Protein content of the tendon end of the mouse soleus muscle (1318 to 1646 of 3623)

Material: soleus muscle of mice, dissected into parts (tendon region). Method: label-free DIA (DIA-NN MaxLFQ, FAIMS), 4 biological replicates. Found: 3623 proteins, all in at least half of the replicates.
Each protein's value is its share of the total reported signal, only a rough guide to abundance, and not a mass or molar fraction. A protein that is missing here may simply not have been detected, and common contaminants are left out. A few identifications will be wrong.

gene,amount (ppm),found_in
Psmd9,58,4/4
Lima1,58,4/4
Fam98b,58,4/4
Slc25a24,58,4/4
Lxn,58,4/4
Mcam,58,4/4
Snrpd2,57,4/4
Mcee,57,4/4
Itga6,57,4/4
Ctcf,57,4/4
Gnpda2,57,4/4
Prkar1a,57,4/4
Mars1,57,4/4
Csnk1a1,57,4/4
Msra,56,4/4
Speg,56,4/4
Nop56,56,4/4
Vwf,56,4/4
Xpnpep1,56,4/4
Mif,56,4/4
Anxa8,56,4/4
Fermt2,56,4/4
Ppp2r2a,56,4/4
Raly,56,4/4
Abhd5,56,4/4
Sparc,56,4/4
Mtx2,55,4/4
Rars1,55,4/4
Dpm1,55,4/4
Appl1,55,4/4
Pycr3,55,4/4
Rhoa,55,4/4
Hdhd2,55,4/4
Sco1,55,4/4
Rpl36,55,4/4
Itih5,55,4/4
Samhd1,55,4/4
Chmp4b,55,4/4
Faf2,55,4/4
Letm1,55,4/4
Rpl31,55,4/4
Atp6v0d1,55,4/4
Sbk2,55,3/4
Gnpda1,54,4/4
Ilf2,54,3/4
Eif4a3,54,4/4
Atp2b1,54,4/4
Elavl1,54,4/4
Pgm5,54,4/4
Ppp1r12a,54,4/4
Polr2e,54,4/4
Sh3gl1,54,4/4
Arf3/Arf1,54,4/4
Tmed9,54,4/4
Kyat3,54,4/4
Fam136a,54,4/4
Ola1,54,4/4
Itga5,54,4/4
Ube2i,54,4/4
Pcbp2,53,4/4
Abhd11,53,4/4
Kgd4,53,4/4
Myo18a,53,4/4
Rbp1,53,4/4
Spag9,53,4/4
Nomo1,53,4/4
Crat,53,4/4
Dhrs1,53,4/4
Csad,53,4/4
Hsd17b4,53,4/4
Tmx4,53,4/4
Gcdh,53,4/4
Vamp8,53,4/4
Dctn1,53,4/4
Cand2,52,3/4
Ppm1b,52,4/4
Rpl15,52,4/4
Plvap,52,4/4
Gda,52,4/4
Eif5b,52,4/4
Psmb5,52,4/4
Lman2l,52,4/4
Inhca,52,4/4
Uros,52,4/4
Lcp1,52,4/4
Snx9,52,4/4
Fis1,52,4/4
Eif2s1,52,4/4
Afm,52,3/4
Rps6,52,4/4
Eif4e,52,4/4
Tmem30a,52,4/4
Entpd2,52,3/4
Cd74,51,4/4
Cars1,51,4/4
Gclc,51,4/4
Hspa12a,51,4/4
Plod1,51,4/4
Plp2,51,4/4
Gls,51,4/4
Lpl,51,4/4
Thbs3,51,4/4
Acss2,51,4/4
Eif4g2,51,4/4
Pak2,51,4/4
Ptbp3,51,4/4
Psmd8,51,4/4
Rap2a,51,4/4
Cmpk1,51,4/4
Ahsa1,51,4/4
Hars1,51,4/4
Tardbp,51,4/4
Pdk4,50,3/4
Sbds,50,4/4
Gclm,50,4/4
Pex19,50,4/4
Prpf40a,50,4/4
Crk,50,4/4
Sec23a,50,4/4
Sarnp,50,4/4
Plekho2,50,4/4
Echdc3,50,4/4
Ranbp2,50,4/4
Cyp20a1,50,4/4
Ppfia3,49,4/4
Nefh,49,4/4
Ermp1,49,4/4
Amacr,49,4/4
Ece1,49,4/4
Cmya5,49,4/4
Poglut3,49,4/4
Osbp,49,4/4
Fscn1,49,4/4
Csrp2,49,4/4
Sub1,49,4/4
Flot1,49,4/4
Pdpr,49,4/4
Smc1a,49,4/4
Plin4,49,4/4
Pfdn5,49,4/4
Col2a1,49,3/4
Isoc1,49,4/4
Ap2m1,49,4/4
Nherf2,49,4/4
Podn,49,4/4
Col22a1,49,4/4
Me3,49,4/4
Atp6v1g1,49,4/4
Art3,49,4/4
Hint1,49,4/4
Farsa,48,4/4
Nenf,48,4/4
Inmt,48,4/4
Mapt,48,4/4
Micu2,48,4/4
Prmt1,48,4/4
Arf4,48,4/4
Rpn2,48,4/4
Safb,48,4/4
Hras,48,4/4
Cadm3,48,4/4
Csde1,47,4/4
Nucb2,47,4/4
Smc3,47,4/4
Aprt,47,4/4
Akr1e2,47,4/4
Dnaja1,47,4/4
Dpep1,47,4/4
Gstm5,47,4/4
Mpi,47,4/4
Srp9,47,3/4
Emb,47,4/4
Rcn2,47,4/4
Trim16,47,4/4
Hdhd5,47,4/4
Svil,47,4/4
Erlin1,47,4/4
Ptpra,47,4/4
Tmx1,47,4/4
Actr10,46,4/4
Bckdha,46,4/4
Cops3,46,4/4
Cab39,46,4/4
Hdgfl2,46,3/4
Spart,46,4/4
Scara3,46,4/4
Vwa8,46,4/4
Rps24,46,4/4
G3bp1,46,4/4
Rpl29,46,4/4
Mycbp,46,4/4
Cyp2f2,46,4/4
Nucb1,46,4/4
Iars1,46,4/4
Akap1,46,4/4
Eftud2,46,4/4
Fbln7,46,4/4
Emc7,46,4/4
Jph2,46,4/4
Drg1,46,4/4
Capza1,45,4/4
Ltbp1,45,4/4
Aldh5a1,45,4/4
Gmpr,45,3/4
Afdn,45,4/4
Emilin1,45,3/4
Rhog,45,4/4
Atad3a,45,4/4
H6pd,45,4/4
Hmgcl,45,4/4
Chmp3,45,4/4
Rps17,45,4/4
Pygl,45,4/4
Dcps,45,4/4
Get4,45,4/4
Serpina3m,45,4/4
Abca9,45,4/4
Gnaq,45,4/4
Map2k6,45,4/4
Coq3,44,4/4
Prpf8,44,4/4
Erp29,44,4/4
Idi1,44,4/4
Agtrap,44,3/4
Palld,44,4/4
Sacm1l,44,4/4
Icam1,44,4/4
Yap1,44,4/4
Tcea1,44,4/4
Nexn,44,4/4
Rragc,44,3/4
Tomm70,44,4/4
Nt5c2,44,4/4
Acy1,44,4/4
Pon3,44,4/4
Rnpep,44,4/4
Lactb2,44,4/4
Esyt2,44,4/4
Lamtor3,44,4/4
Maoa,43,4/4
Hexa,43,4/4
Acot2,43,4/4
Bag2,43,4/4
Dnase2,43,4/4
Tm9sf3,43,4/4
Bst2,43,4/4
Psmd5,43,4/4
Pitpna,43,4/4
Csf1r,43,4/4
Itih1,43,4/4
Pdlim3,43,4/4
Lmod3,43,3/4
Rida,43,4/4
Q91V76,43,4/4
Prkca,43,4/4
Tmx2,43,4/4
Rps8,43,4/4
Rhot1,43,4/4
C9,43,4/4
Txn2,43,4/4
Sars1,43,4/4
Sgca,43,3/4
Eml2,43,4/4
Tmx3,42,4/4
Hip1,42,4/4
Cavin4,42,4/4
Tnks1bp1,42,4/4
Cnn2,42,4/4
Nckap1,42,4/4
Hspb3,42,3/4
Mypn,42,3/4
Epb41,42,4/4
Rbm3,42,4/4
Scamp1,42,4/4
Bcl2l13,42,4/4
Slc25a13,42,4/4
Hspb2,42,4/4
Ilf3,42,4/4
Srsf2,42,4/4
Psmd7,42,4/4
Plxnb2,42,4/4
Ifi204,42,4/4
Coq5,41,4/4
Dync1i2,41,4/4
Pgm2,41,4/4
Ap2a1,41,4/4
Mbl2,41,4/4
Gimap4,41,4/4
Ecrg4,41,3/4
Cacnb1,41,4/4
Plod3,41,4/4
Dhrs7c,41,4/4
Chp1,41,4/4
Vps25,41,4/4
Tsfm,41,4/4
Myl12b,41,4/4
Ptrhd1,41,4/4
Rpl7a,41,4/4
Kyat1,41,4/4
Vbp1,41,4/4
Rbbp9,41,4/4
Ppp2r5a,40,4/4
F10,40,4/4
Blmh,40,4/4
Tns2,40,4/4
Opa3,40,4/4
Ahctf1,40,4/4
Tpp1,40,4/4
Kras,40,4/4
Usp9x,40,4/4
Commd2,40,4/4
Psma2,40,4/4
Stt3b,40,4/4
Cyrib,40,4/4
Taco1,40,4/4
Coq7,40,4/4
Znf512,40,4/4
Uap1,40,4/4
Txlnb,40,3/4
H2-Q10,40,4/4
Lbr,39,4/4
Scpep1,39,4/4
Ndufaf4,39,4/4
Btf3l4,39,4/4
Acp6,39,4/4
Itih3,39,4/4
Pcna,39,4/4
Cdh5,39,4/4
Ppic,39,4/4